## LOC100819345 (Import inner membrane translocase subunit), Glycine max

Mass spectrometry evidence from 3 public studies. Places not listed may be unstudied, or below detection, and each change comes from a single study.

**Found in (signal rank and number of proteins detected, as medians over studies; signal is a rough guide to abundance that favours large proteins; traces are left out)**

root — no. 2600 of 5500 (1 study)
alternative protein food — no. 2300 of 4300 (1 study)
leaf — no. 4000 of 7200 (1 study)